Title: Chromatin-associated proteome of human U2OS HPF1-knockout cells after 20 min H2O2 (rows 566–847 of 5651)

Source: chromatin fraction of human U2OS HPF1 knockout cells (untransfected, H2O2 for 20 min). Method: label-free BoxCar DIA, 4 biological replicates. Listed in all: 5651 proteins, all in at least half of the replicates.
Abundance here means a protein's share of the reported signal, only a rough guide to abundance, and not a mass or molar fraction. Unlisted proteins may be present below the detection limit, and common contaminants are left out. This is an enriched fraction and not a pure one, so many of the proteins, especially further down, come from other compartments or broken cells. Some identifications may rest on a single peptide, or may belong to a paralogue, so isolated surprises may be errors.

566. CHAMP1 – Chromosome alignment-maintaining phosphoprotein 1 [0.028%]
567. SEC61B – Protein transport protein Sec61 subunit beta [0.028%]
568. RING1 – E3 ubiquitin-protein ligase RING1 [0.028%]
569. CCT6A – T-complex protein 1 subunit zeta [0.028%]
570. TIMM13 – Mitochondrial import inner membrane translocase subunit Tim13 [0.028%]
571. ZC3H18 – Zinc finger CCCH domain-containing protein 18 [0.028%]
572. SEPTIN9 – Septin-9 [0.028%]
573. NRAS/KRAS – GTPase NRas [0.028%]
574. GNG12 – Guanine nucleotide-binding protein G(I)/G(S)/G(O) subunit gamma-12 [0.027%]
575. ALDOA – Fructose-bisphosphate aldolase A [0.027%]
576. CSRP1 – Cysteine and glycine-rich protein 1 [0.027%]
577. HMGB1/HMGB2 – High mobility group protein B1 [0.027%]
578. DHX30 – ATP-dependent RNA helicase DHX30 [0.027%]
579. ZNF207 – BUB3-interacting and GLEBS motif-containing protein ZNF207 [0.027%]
580. ECHS1 – Enoyl-CoA hydratase, mitochondrial [0.027%]
581. GLUD1 – Glutamate dehydrogenase 1, mitochondrial [0.027%]
582. PDHA1 – Pyruvate dehydrogenase E1 component subunit alpha, somatic form, mitochondrial [0.027%]
583. ETFA – Electron transfer flavoprotein subunit alpha, mitochondrial [0.027%]
584. EXOSC5 – Exosome complex component RRP46 [0.027%]
585. MYL9 – Myosin regulatory light polypeptide 9 [0.027%]
586. ARPC3 – Actin-related protein 2/3 complex subunit 3 [0.027%]
587. SLIRP – SRA stem-loop-interacting RNA-binding protein, mitochondrial [0.027%]
588. CHCHD2 – Coiled-coil-helix-coiled-coil-helix domain-containing protein 2 [0.027%]
589. RBM8A – RNA-binding protein 8A [0.027%]
590. CCAR2 – Cell cycle and apoptosis regulator protein 2 [0.027%]
591. HSD17B4 – Peroxisomal multifunctional enzyme type 2 [0.027%]
592. SKP1 – S-phase kinase-associated protein 1 [0.027%]
593. SMNDC1 – Survival of motor neuron-related-splicing factor 30 [0.026%]
594. SUPT4H1 – Transcription elongation factor SPT4 [0.026%]
595. IDH3A – Isocitrate dehydrogenase [NAD] subunit alpha, mitochondrial [0.026%]
596. PABPC1 – Polyadenylate-binding protein 1 [0.026%]
597. CORO1B – Coronin-1B [0.026%]
598. EMD – Emerin [0.026%]
599. CSTF1 – Cleavage stimulation factor subunit 1 [0.026%]
600. DDX42 – ATP-dependent RNA helicase DDX42 [0.026%]
601. RTN4 – Reticulon-4 [0.026%]
602. KDM5C – Lysine-specific demethylase 5C [0.026%]
603. LRPPRC – Leucine-rich PPR motif-containing protein, mitochondrial [0.026%]
604. TMED10 – Transmembrane emp24 domain-containing protein 10 [0.026%]
605. TLN1 – Talin-1 [0.026%]
606. ACAT1 – Acetyl-CoA acetyltransferase, mitochondrial [0.025%]
607. RRP12 – RRP12-like protein [0.025%]
608. RNMT – mRNA cap guanine-N(7) methyltransferase [0.025%]
609. APEX1 – DNA repair nuclease/redox regulator APEX1 [0.025%]
610. POLR2H – DNA-directed RNA polymerases I, II, and III subunit RPABC3 [0.025%]
611. DLST – Dihydrolipoyllysine-residue succinyltransferase component of 2-oxoglutarate dehydrogenase complex, mitochondrial [0.025%]
612. EIF2S1 – Eukaryotic translation initiation factor 2 subunit 1 [0.025%]
613. SON – Protein SON [0.025%]
614. MYEF2 – Myelin expression factor 2 [0.025%]
615. CHD3/CHD4 – Chromodomain-helicase-DNA-binding protein 3 [0.025%]
616. DECR1 – 2,4-dienoyl-CoA reductase [(3E)-enoyl-CoA-producing], mitochondrial [0.025%]
617. RPLP0 – Large ribosomal subunit protein uL10 [0.025%]
618. NGDN – Neuroguidin [0.025%]
619. RBM5 – RNA-binding protein 5 [0.024%]
620. TFRC – Transferrin receptor protein 1 [0.024%]
621. TMEM33 – Transmembrane protein 33 [0.024%]
622. NOP10 – H/ACA ribonucleoprotein complex subunit 3 [0.024%]
623. G3BP2 – Ras GTPase-activating protein-binding protein 2 [0.024%]
624. HADH – Hydroxyacyl-coenzyme A dehydrogenase, mitochondrial [0.024%]
625. NUDT16/NUDT16L1 – U8 snoRNA-decapping enzyme [0.024%]
626. SLC3A2 – Amino acid transporter heavy chain SLC3A2 [0.024%]
627. ALDH1B1 – Aldehyde dehydrogenase X, mitochondrial [0.024%]
628. UBL5 – Ubiquitin-like protein 5 [0.024%]
629. RBM15 – RNA-binding protein 15 [0.024%]
630. MCAM – Cell surface glycoprotein MUC18 [0.024%]
631. CSTF2T – Cleavage stimulation factor subunit 2 tau variant [0.024%]
632. INTS2 – Integrator complex subunit 2 [0.024%]
633. PPP2CB/PPP2CA – Serine/threonine-protein phosphatase 2A catalytic subunit beta isoform [0.024%]
634. SREK1 – Splicing regulatory glutamine/lysine-rich protein 1 [0.024%]
635. POR – NADPH--cytochrome P450 reductase [0.024%]
636. NIP7 – 60S ribosome subunit biogenesis protein NIP7 homolog [0.024%]
637. CCDC137 – Coiled-coil domain-containing protein 137 [0.024%]
638. DPM1 – Dolichol-phosphate mannosyltransferase subunit 1 [0.024%]
639. STAG1 – Cohesin subunit SA-1 [0.024%]
640. DLD – Dihydrolipoyl dehydrogenase, mitochondrial [0.024%]
641. COL4A2 – Collagen alpha-2(IV) chain [0.024%]
642. GRAMD1C – Protein Aster-C [0.023%, seen in 3 of 4]
643. RPS11 – Small ribosomal subunit protein uS17 [0.023%]
644. ADD3 – Gamma-adducin [0.023%]
645. DLG1 – Disks large homolog 1 [0.023%]
646. KPNA2 – Importin subunit alpha-1 [0.023%]
647. CTCF – Transcriptional repressor CTCF [0.023%]
648. MPHOSPH10 – U3 small nucleolar ribonucleoprotein protein MPP10 [0.023%]
649. RFC4 – Replication factor C subunit 4 [0.023%]
650. AK2 – Adenylate kinase 2, mitochondrial [0.023%]
651. DNTTIP2 – Deoxynucleotidyltransferase terminal-interacting protein 2 [0.023%]
652. CYC1 – Cytochrome c1, heme protein, mitochondrial [0.023%]
653. RRP1B – Ribosomal RNA processing protein 1 homolog B [0.023%]
654. PWP2 – Periodic tryptophan protein 2 homolog [0.023%]
655. RPL14 – Large ribosomal subunit protein eL14 [0.023%]
656. MOGS – Mannosyl-oligosaccharide glucosidase [0.023%]
657. RRP15 – RRP15-like protein [0.023%]
658. SNRNP40 – U5 small nuclear ribonucleoprotein 40 kDa protein [0.023%]
659. SART1 – U4/U6.U5 tri-snRNP-associated protein 1 [0.023%]
660. NAT10 – RNA cytidine acetyltransferase [0.023%]
661. LDHB – L-lactate dehydrogenase B chain [0.023%]
662. RPL9 – Large ribosomal subunit protein uL6 [0.023%]
663. SSR4 – Translocon-associated protein subunit delta [0.023%]
664. MDC1 – Mediator of DNA damage checkpoint protein 1 [0.023%]
665. S100A10 – Protein S100-A10 [0.023%]
666. PNO1 – RNA-binding protein PNO1 [0.023%]
667. ZC3H14 – Zinc finger CCCH domain-containing protein 14 [0.023%]
668. PLS3 – Plastin-3 [0.023%]
669. TOR1AIP1 – Torsin-1A-interacting protein 1 [0.023%]
670. WDR33 – pre-mRNA 3' end processing protein WDR33 [0.023%]
671. RAB7A – Ras-related protein Rab-7a [0.022%]
672. CSRP2 – Cysteine and glycine-rich protein 2 [0.022%]
673. CTNNA1 – Catenin alpha-1 [0.022%]
674. CDC42 – Cell division control protein 42 homolog [0.022%]
675. RPS26/RPS26P11 – Small ribosomal subunit protein eS26 [0.022%]
676. LSM7 – U6 snRNA-associated Sm-like protein LSm7 [0.022%]
677. CHTOP – Chromatin target of PRMT1 protein [0.022%]
678. GPC1 – Glypican-1 [0.022%]
679. MTA2 – Metastasis-associated protein MTA2 [0.022%]
680. SNRPB2 – U2 small nuclear ribonucleoprotein B'' [0.022%]
681. DLAT – Dihydrolipoyllysine-residue acetyltransferase component of pyruvate dehydrogenase complex, mitochondrial [0.022%]
682. NEDD8 – Ubiquitin-like protein NEDD8 [0.022%]
683. PCLAF – PCNA-associated factor [0.022%]
684. MESD – LRP chaperone MESD [0.022%]
685. ATP5PO – ATP synthase peripheral stalk subunit OSCP, mitochondrial [0.022%]
686. BSG – Basigin [0.022%]
687. RPS27/RPS27L – Small ribosomal subunit protein eS27 [0.022%]
688. SURF6 – Surfeit locus protein 6 [0.022%]
689. YY2/YY1 – Transcription factor YY2 [0.022%]
690. CEBPB – CCAAT/enhancer-binding protein beta [0.022%]
691. PDS5B – Sister chromatid cohesion protein PDS5 homolog B [0.022%]
692. ARPC5L – Actin-related protein 2/3 complex subunit 5-like protein [0.022%]
693. RALA/RALB – Ras-related protein Ral-A [0.022%]
694. SRP14 – Signal recognition particle 14 kDa protein [0.022%]
695. UTP15 – U3 small nucleolar RNA-associated protein 15 homolog [0.022%]
696. IMP3 – U3 small nucleolar ribonucleoprotein protein IMP3 [0.022%]
697. NUP153 – Nuclear pore complex protein Nup153 [0.022%]
698. PELP1 – Proline-, glutamic acid- and leucine-rich protein 1 [0.022%]
699. SPOUT1 – 28S rRNA (uridine-N(3))-methyltransferase [0.022%]
700. PQBP1 – Polyglutamine-binding protein 1 [0.021%]
701. TAF15 – TATA-binding protein-associated factor 2N [0.021%]
702. GRWD1 – Glutamate-rich WD repeat-containing protein 1 [0.021%]
703. LMNB2 – Lamin-B2 [0.021%]
704. DRAP1 – Dr1-associated corepressor [0.021%]
705. ATAD2/ATAD2B – ATPase family AAA domain-containing protein 2 [0.021%]
706. TPP1 – Tripeptidyl-peptidase 1 [0.021%]
707. NXT2/NXT1 – NTF2-related export protein 2 [0.021%]
708. CEP135 – Centrosomal protein of 135 kDa [0.021%]
709. MECP2 – Methyl-CpG-binding protein 2 [0.021%]
710. RPL36AL – Ribosomal protein eL42-like [0.021%]
711. CYB5R3 – NADH-cytochrome b5 reductase 3 [0.021%]
712. SF1 – Splicing factor 1 [0.021%]
713. ADD1 – Alpha-adducin [0.021%]
714. RBM28 – RNA-binding protein 28 [0.021%]
715. CREB1 – Cyclic AMP-responsive element-binding protein 1 [0.021%]
716. MAGEE1 – Melanoma-associated antigen E1 [0.021%]
717. WDR3 – WD repeat-containing protein 3 [0.021%]
718. LIN7C – Protein lin-7 homolog C [0.021%]
719. EXOSC1 – Exosome complex component CSL4 [0.021%]
720. PRPF4 – U4/U6 small nuclear ribonucleoprotein Prp4 [0.021%]
721. LMF1 – Lipase maturation factor [0.021%]
722. ZNF326 – DBIRD complex subunit ZNF326 [0.021%]
723. DNAJC10 – DnaJ homolog subfamily C member 10 [0.021%]
724. PGRMC1 – Membrane-associated progesterone receptor component 1 [0.021%]
725. LUC7L3 – Luc7-like protein 3 [0.02%]
726. CWC15 – Spliceosome-associated protein CWC15 homolog [0.02%]
727. KCTD1 – BTB/POZ domain-containing protein KCTD1 [0.02%]
728. PDIA4 – Protein disulfide-isomerase A4 [0.02%]
729. KRT8/VIM – Keratin, type II cytoskeletal 8 [0.02%]
730. RUNX2 – Runt-related transcription factor 2 [0.02%]
731. CKMT1A – Creatine kinase U-type, mitochondrial [0.02%]
732. NSDHL – Sterol-4-alpha-carboxylate 3-dehydrogenase, decarboxylating [0.02%]
733. CRNKL1 – Crooked neck-like protein 1 [0.02%]
734. ZCCHC8 – Zinc finger CCHC domain-containing protein 8 [0.02%]
735. G3BP1 – Ras GTPase-activating protein-binding protein 1 [0.02%]
736. WDR82 – WD repeat-containing protein 82 [0.02%]
737. ARL6IP5 – PRA1 family protein 3 [0.02%]
738. LYAR – Cell growth-regulating nucleolar protein [0.02%]
739. CCDC124 – Coiled-coil domain-containing protein 124 [0.02%]
740. NOC4L – Nucleolar complex protein 4 homolog [0.02%]
741. ALDH7A1 – Alpha-aminoadipic semialdehyde dehydrogenase [0.02%]
742. NFU1 – NFU1 iron-sulfur cluster scaffold homolog, mitochondrial [0.02%]
743. NUP93 – Nuclear pore complex protein Nup93 [0.02%]
744. ARHGEF12 – Rho guanine nucleotide exchange factor 12 [0.02%]
745. MRPS28 – Small ribosomal subunit protein bS1m [0.02%]
746. ACADM – Medium-chain specific acyl-CoA dehydrogenase, mitochondrial [0.02%]
747. RNF2 – E3 ubiquitin-protein ligase RING2 [0.02%]
748. PHIP – PH-interacting protein [0.02%]
749. EIF6 – Eukaryotic translation initiation factor 6 [0.02%]
750. TCEA1 – Transcription elongation factor A protein 1 [0.02%]
751. CAP2 – Adenylyl cyclase-associated protein 2 [0.019%]
752. CNPY3 – Protein canopy homolog 3 [0.019%]
753. RTRAF – RNA transcription, translation and transport factor protein [0.019%]
754. CNTNAP4 – Contactin-associated protein-like 4 [0.019%]
755. LBR – Delta(14)-sterol reductase LBR [0.019%]
756. NME1 – Nucleoside diphosphate kinase A [0.019%]
757. CKAP5 – Cytoskeleton-associated protein 5 [0.019%]
758. RPL7L1 – Ribosomal protein uL30-like [0.019%]
759. UBE2I – SUMO-conjugating enzyme UBC9 [0.019%]
760. INTS3 – Integrator complex subunit 3 [0.019%]
761. PPHLN1 – Periphilin-1 [0.019%]
762. GTPBP4 – GTP-binding protein 4 [0.019%]
763. WDR46 – WD repeat-containing protein 46 [0.019%]
764. LMO7 – LIM domain only protein 7 [0.019%]
765. VRK1 – Serine/threonine-protein kinase VRK1 [0.019%]
766. ARF4/ARF5 – ADP-ribosylation factor 4 [0.019%]
767. POLR2G – DNA-directed RNA polymerase II subunit RPB7 [0.019%]
768. NDUFA4 – Cytochrome c oxidase subunit NDUFA4 [0.019%]
769. HIP1 – Huntingtin-interacting protein 1 [0.019%]
770. RBM17 – Splicing factor 45 [0.019%]
771. CTDSPL2 – CTD small phosphatase-like protein 2 [0.019%]
772. CDCA8 – Borealin [0.019%]
773. RPL27 – Large ribosomal subunit protein eL27 [0.019%]
774. RPL39/RPL39P5 – Large ribosomal subunit protein eL39 [0.019%]
775. IWS1 – Protein IWS1 homolog [0.019%]
776. RCL1 – RNA 3'-terminal phosphate cyclase-like protein [0.019%]
777. MAX – Protein max [0.019%]
778. RPL10 – Large ribosomal subunit protein uL16 [0.019%]
779. NOC3L – Nucleolar complex protein 3 homolog [0.019%]
780. NUP35 – Nucleoporin NUP35 [0.019%]
781. NUDT16L1 – Tudor-interacting repair regulator protein [0.019%]
782. SRRM2 – Serine/arginine repetitive matrix protein 2 [0.019%]
783. KIFBP – KIF-binding protein [0.019%]
784. PARP2 – Poly [ADP-ribose] polymerase 2 [0.019%]
785. PPP2R1A – Serine/threonine-protein phosphatase 2A 65 kDa regulatory subunit A alpha isoform [0.018%]
786. TWF1 – Twinfilin-1 [0.018%]
787. NEXN – Nexilin [0.018%]
788. MT-CO2 – Cytochrome c oxidase subunit 2 [0.018%]
789. ATP5F1D – ATP synthase F(1) complex subunit delta, mitochondrial [0.018%]
790. AFDN – Afadin [0.018%]
791. DDOST – Dolichyl-diphosphooligosaccharide--protein glycosyltransferase 48 kDa subunit [0.018%]
792. SEC61A1 – Protein transport protein Sec61 subunit alpha isoform 1 [0.018%]
793. ARPC1B – Actin-related protein 2/3 complex subunit 1B [0.018%]
794. PRPF3 – U4/U6 small nuclear ribonucleoprotein Prp3 [0.018%]
795. ACOT13 – Acyl-coenzyme A thioesterase 13 [0.018%]
796. DDX49 – Probable ATP-dependent RNA helicase DDX49 [0.018%]
797. MTHFD1L – Monofunctional C1-tetrahydrofolate synthase, mitochondrial [0.018%]
798. CAVIN1 – Caveolae-associated protein 1 [0.018%]
799. PES1 – Pescadillo homolog [0.018%]
800. PRPF38B – Pre-mRNA-splicing factor 38B [0.018%]
801. NOP14 – Nucleolar protein 14 [0.018%]
802. LMNB1 – Lamin-B1 [0.018%]
803. EXOSC4 – Exosome complex component RRP41 [0.018%]
804. GTF2I – General transcription factor II-I [0.018%]
805. SSR1 – Translocon-associated protein subunit alpha [0.018%]
806. SEPTIN6/SEPTIN8/SEPTIN11 – Septin-6 [0.018%]
807. HDGF – Hepatoma-derived growth factor [0.018%]
808. LUC7L – Putative RNA-binding protein Luc7-like 1 [0.018%]
809. CNP – 2',3'-cyclic-nucleotide 3'-phosphodiesterase [0.018%]
810. PALLD – Palladin [0.018%]
811. UQCRC1 – Cytochrome b-c1 complex subunit 1, mitochondrial [0.018%]
812. TUT4 – Terminal uridylyltransferase 4 [0.018%]
813. TRIP12 – E3 ubiquitin-protein ligase TRIP12 [0.018%]
814. TNPO1 – Transportin-1 [0.018%]
815. SORBS3 – Vinexin [0.018%]
816. PPP1R12A – Protein phosphatase 1 regulatory subunit 12A [0.018%]
817. MCM4 – DNA replication licensing factor MCM4 [0.018%]
818. PALS2 – Protein PALS2 [0.018%]
819. HMGB2 – High mobility group protein B2 [0.017%]
820. PHF14 – PHD finger protein 14 [0.017%]
821. DDX54 – ATP-dependent RNA helicase DDX54 [0.017%]
822. XPNPEP3 – Xaa-Pro aminopeptidase 3 [0.017%]
823. MRPS34 – Small ribosomal subunit protein mS34 [0.017%]
824. DDX46 – Probable ATP-dependent RNA helicase DDX46 [0.017%]
825. HM13 – Signal peptide peptidase [0.017%]
826. SNTB2 – Beta-2-syntrophin [0.017%]
827. ATP5IF1 – ATPase inhibitor, mitochondrial [0.017%]
828. RPL35 – Large ribosomal subunit protein uL29 [0.017%]
829. SDHB – Succinate dehydrogenase [ubiquinone] iron-sulfur subunit, mitochondrial [0.017%]
830. LSM8 – U6 snRNA-associated Sm-like protein LSm8 [0.017%]
831. ETHE1 – Persulfide dioxygenase ETHE1, mitochondrial [0.017%]
832. RBMXL1 – RNA binding motif protein, X-linked-like-1 [0.017%]
833. ADNP – Activity-dependent neuroprotector homeobox protein [0.017%]
834. RAB2A – Ras-related protein Rab-2A [0.017%]
835. POLR1G – DNA-directed RNA polymerase I subunit RPA34 [0.017%]
836. LIN7A/LIN7C – Protein lin-7 homolog A [0.017%]
837. DCAF13 – DDB1- and CUL4-associated factor 13 [0.017%]
838. SRRM1 – Serine/arginine repetitive matrix protein 1 [0.017%]
839. PRMT1 – Protein arginine N-methyltransferase 1 [0.017%]
840. RBM15B/RBM15 – Putative RNA-binding protein 15B [0.017%]
841. VDAC1 – Non-selective voltage-gated ion channel VDAC1 [0.017%]
842. STIP1 – Stress-induced-phosphoprotein 1 [0.017%]
843. RRBP1 – Ribosome-binding protein 1 [0.017%]
844. RCN3 – Reticulocalbin-3 [0.017%]
845. CTSB – Cathepsin B [0.017%]
846. MRPS23 – Small ribosomal subunit protein mS23 [0.017%]
847. HTRA2 – Serine protease HTRA2, mitochondrial [0.017%]